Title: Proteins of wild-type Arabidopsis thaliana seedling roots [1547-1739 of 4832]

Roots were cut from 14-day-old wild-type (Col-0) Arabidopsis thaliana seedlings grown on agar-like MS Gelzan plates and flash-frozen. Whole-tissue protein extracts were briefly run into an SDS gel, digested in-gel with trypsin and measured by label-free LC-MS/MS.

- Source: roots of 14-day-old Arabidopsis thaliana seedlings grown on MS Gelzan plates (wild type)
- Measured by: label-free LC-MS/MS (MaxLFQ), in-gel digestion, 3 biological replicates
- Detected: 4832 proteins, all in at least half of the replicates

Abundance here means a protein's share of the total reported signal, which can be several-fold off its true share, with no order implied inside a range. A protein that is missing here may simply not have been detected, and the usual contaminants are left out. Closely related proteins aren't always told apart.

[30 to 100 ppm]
Gene	Protein name
4CLL7	4-coumarate--CoA ligase-like 7
ACX2	Acyl-coenzyme A oxidase 2, peroxisomal
AGT1	Serine--glyoxylate aminotransferase
AIH	Agmatine deiminase
ANN3	Annexin D3
APS2	ATP sulfurylase 2
ARP7	Actin-related protein 7
ASA2	Anthranilate synthase alpha subunit 2, chloroplastic
ASNAP2	Alpha-soluble NSF attachment protein 2
At1g04290	(thale cress) hypothetical protein
At1g04850	UBA domain-containing protein
At1g08370	mRNA-decapping enzyme-like protein
At1g18980	Germin-like protein subfamily T member 2
At1g29040	50S ribosomal protein L34
At1g29320	At1g29320
At1g31730	AP-4 complex subunit epsilon
At1g33590	Leucine-rich repeat (LRR) family protein
At1g36280	Adenylosuccinate lyase
At1g36730	Probable eukaryotic translation initiation factor 5-1
At1g52780	RING-type E3 ubiquitin transferase
At1g54220	Dihydrolipoyllysine-residue acetyltransferase component 3 of pyruvate dehydrogenase complex, mitochondrial
At1g56700	Peptidase C15, pyroglutamyl peptidase I-like protein
At1g59960	NADP-dependent oxidoreductase domain-containing protein
At1g65270	ER membrane protein complex subunit 10
At1g66800	NAD(P)-binding Rossmann-fold superfamily protein
At1g67680	Signal recognition particle subunit SRP72
At1g69250	Uncharacterized protein
At1g70730	Probable phosphoglucomutase, cytoplasmic 2
At1g73180	Eukaryotic translation initiation factor 2A
At1g75280	Isoflavone reductase homolog P3
At1g77520	At1g77520
At2g21250	NAD(P)-linked oxidoreductase superfamily protein
At2g26730	Probable inactive receptor kinase At2g26730
At2g33840	Tyrosine--tRNA ligase 1, cytoplasmic
At2g34970	Translation initiation factor eIF2B subunit epsilon
At3g02770	Putative 4-hydroxy-4-methyl-2-oxoglutarate aldolase 1
At3g04830	ER membrane protein complex subunit 2
At3g05230	Signal peptidase complex subunit 3A
At3g15090	AT3g15090/K15M2_24
At3g21140	Pyridoxamine 5'-phosphate oxidase family protein
At3g22980	Elongation factor-like 1
At3g23510	Amine oxidase domain-containing protein
At3g27570	AT3g27570/MMJ24_12
At3g45190	SIT4 phosphatase-associated family protein
At3g56460	Enoyl reductase (ER) domain-containing protein
At3g58660	(thale cress) hypothetical protein
At3g59020	Importin beta-like SAD2 homolog
At3g62530	Uncharacterized protein At3g62530
At3g62790	NADH dehydrogenase [ubiquinone] iron-sulfur protein 5-B
At4g04940	Transducin family protein / WD-40 repeat family protein
At4g13360	3-hydroxyisobutyryl-CoA hydrolase-like protein 3, mitochondrial
At4g24130	(thale cress) hypothetical protein
At4g28200	Uncharacterized protein At4g28200
At4g29680	Alkaline-phosphatase-like family protein
At5g02240	Uncharacterized protein At5g02240
At5g06830	CDK5RAP3 protein homolog
At5g10290	Probable LRR receptor-like serine/threonine-protein kinase At5g10290
At5g14590	Isocitrate dehydrogenase [NADP], chloroplastic/mitochondrial
At5g15610	Uncharacterized protein At5g15610
At5g34940	Heparanase-like protein 3
At5g35180	ENHANCED DISEASE RESISTANCE protein (DUF1336)
At5g38830	Cysteine--tRNA ligase 2, cytoplasmic
At5g42100	Glucan endo-1,3-beta-glucosidase 10
At5g52840	Probable NADH dehydrogenase [ubiquinone] 1 alpha subcomplex subunit 5, mitochondrial
At5g57120	Srp40 C-terminal domain-containing protein
At5g57700	Sialidase domain-containing protein
At5g61970	Signal recognition particle subunit SRP68
AXS1	UDP-D-apiose/UDP-D-xylose synthase 1
BCAT4	Methionine aminotransferase BCAT4
BCHC2	BEACH domain-containing protein C2
BGLU15	Beta-glucosidase 15
BXL4	Beta-D-xylosidase 4
BXL6	Probable beta-D-xylosidase 6
CDC48E	Cell division control protein 48 homolog E
CDKA-1	Cyclin-dependent kinase A-1
clpP1	Chloroplastic ATP-dependent Clp protease proteolytic subunit 1
CPN60B2	Chaperonin 60 subunit beta 2, chloroplastic
CRT3	Calreticulin-3
CSN5A	COP9 signalosome complex subunit 5a
CTPS1	CTP synthase 1
CuAOgamma1	Amine oxidase [copper-containing] gamma 1
CYP71	Peptidyl-prolyl cis-trans isomerase CYP71
CYP71A16	Cytochrome P450 71A16
CYP71B6	Cytochrome P450 71B6
CYP81F4	Cytochrome P450 81F4
DAAR2	D-amino acid racemase2
DPMS1	Dolichol-phosphate mannosyltransferase subunit 1
EBM	Mannosylglycoprotein endo-beta-mannosidase
ECH2	Enoyl-CoA hydratase 2, peroxisomal
EMB2731	ER membrane protein complex subunit 8/9 homolog
EMB3004	Bifunctional 3-dehydroquinate dehydratase/shikimate dehydrogenase, chloroplastic
F3H	Naringenin,2-oxoglutarate 3-dioxygenase
FER	Receptor-like protein kinase FERONIA
FIP1	GEM-like protein 1
FMOGS-OX4	Flavin-containing monooxygenase FMO GS-OX4
GLDH	L-galactono-1,4-lactone dehydrogenase, mitochondrial
GLX2-2	Hydroxyacylglutathione hydrolase cytoplasmic
GMD1	GDP-mannose 4,6 dehydratase 1
GSTU25	Glutathione S-transferase U25
GSTZ1	Glutathione S-transferase Z1
HDA19	Histone deacetylase 19
HER2	hexenal response 2
HEXO3	Beta-hexosaminidase 3
HLB1	Protein HLB1
HPAT1	Hydroxyproline O-arabinosyltransferase 1
IQD28	Protein IQ-DOMAIN 28
IQD32	Protein IQ-DOMAIN 32
ISD11	
KLCR1	Protein KINESIN LIGHT CHAIN-RELATED 1
LACS8	Long chain acyl-CoA synthetase 8
LEA14	Probable desiccation-related protein LEA14
LON1	Lon protease homolog 1, mitochondrial
LSM3B	Sm-like protein LSM3B
MAGO	Protein mago nashi homolog
MPPalpha2	Probable mitochondrial-processing peptidase subunit alpha-2, chloroplastic/mitochondrial
MSBP1	Membrane steroid-binding protein 1
MSR2	Protein MANNAN SYNTHESIS-RELATED 2
MSRB5	Peptide methionine sulfoxide reductase B5
NANA	Aspartic proteinase NANA, chloroplast
NQR	
NRP1	NAP1-related protein 1
NSN1	Guanine nucleotide-binding protein-like NSN1
NUP155	Nuclear pore complex protein NUP155
OTU2	OVARIAN TUMOR DOMAIN-containing deubiquitinating enzyme 2
PAP1	Probable inactive purple acid phosphatase 1
PDAT1	Phospholipid:diacylglycerol acyltransferase 1
PDE331	PIGMENT DEFECTIVE 331
PERK1	Proline-rich receptor-like protein kinase PERK1
PFD3	Prefoldin subunit 3
PHB1	Prohibitin-1, mitochondrial
PHS2	Alpha-glucan phosphorylase 2, cytosolic
PME1	pectin methylesterase inhibitor 1
PNG1	Peptide-N(4)-(N-acetyl-beta-glucosaminyl)asparagine amidase
PP2AB1	Serine/threonine protein phosphatase 2A 55 kDa regulatory subunit B alpha isoform
PRL1	Protein pleiotropic regulatory locus 1
PROTON1	PLASTICITY OF ROSETTE TO NITROGEN 1
PRS5	Ribose-phosphate pyrophosphokinase 5, chloroplastic
psaA	Photosystem I P700 chlorophyll a apoprotein A1
psaB	Photosystem I P700 chlorophyll a apoprotein A2
PSBO1	Oxygen-evolving enhancer protein 1-1, chloroplastic
PYL1	Abscisic acid receptor PYL1
PYR4	Dihydroorotase, mitochondrial
PYRB	Aspartate carbamoyltransferase, chloroplastic
RABA1A	Ras-related protein RABA1a
RABA2A	Ras-related protein RABA2a
RABD2A	Ras-related protein RABD2a
RABG3E	Ras-related protein RABG3e
RANBP1A	Ran-binding protein 1 homolog a
RBOHD	Respiratory burst oxidase homolog protein D
RBP47A	Polyadenylate-binding protein RBP47A
RD2	RESPONSIVE TO DESICCATION 2
RFNR1	Ferredoxin--NADP reductase, root isozyme 1, chloroplastic
RH21	DEAD-box ATP-dependent RNA helicase 21
RH38	DEAD-box ATP-dependent RNA helicase 38
RH53	DEAD-box ATP-dependent RNA helicase 53, mitochondrial
RH6	DEAD-box ATP-dependent RNA helicase 6
RHM2	Trifunctional UDP-glucose 4,6-dehydratase/UDP-4-keto-6-deoxy-D-glucose 3,5-epimerase/UDP-4-keto-L-rhamnose-reductase RHM2
RPL13AD	Large ribosomal subunit protein uL13w
RPL18B	Large ribosomal subunit protein eL18y
RPL2-N	Large ribosomal subunit protein uL2mz, N-terminal part
RPP8L3	Disease resistance RPP8-like protein 3
RPS15AD	Small ribosomal subunit protein uS8x
RS2Z33	Serine/arginine-rich splicing factor RS2Z33
SBT1.6	Subtilisin-like protease SBT1.6
SC35	Serine/arginine-rich splicing factor SC35
SDRA	Short-chain dehydrogenase/reductase SDRA
SEC24C	Protein transport protein SEC24 C
SEC3A	Exocyst complex component SEC3A
SIMP1	Salt Induced Malectin-like domain-containing Protein1
SKS1	Monocopper oxidase-like protein SKS1
SMD3B	Small nuclear ribonucleoprotein SmD3b
SNX1	Sorting nexin 1
STP4	Sugar transport protein 4
TGG5	Myrosinase 5
THY-1	Bifunctional dihydrofolate reductase-thymidylate synthase 1
TIF3K1	Eukaryotic translation initiation factor 3 subunit K
TIM21	Probable mitochondrial import inner membrane translocase subunit TIM21
TML	TPLATE complex muniscin-like
TPR3	tetratricopeptide repeat 3
TWD40-2	Transducin/WD40-2 Protien
UBP1A	Oligouridylate-binding protein 1A
UFD1	ubiquitin fusion degradation 1
UGT74D1	UDP-glycosyltransferase 74D1
UGT79B2	UDP-glycosyltransferase 79B2
UPF1	Regulator of nonsense transcripts 1 homolog
UPL2	E3 ubiquitin-protein ligase UPL2
URH2	Probable uridine nucleosidase 2
UVR8	Ultraviolet-B receptor UVR8
VCS	Enhancer of mRNA-decapping protein 4
VSR7	Vacuolar-sorting receptor 7
WLIM1	LIM domain-containing protein WLIM1
XRN3	5'-3' exoribonuclease 3
YIP4B	Protein YIP4b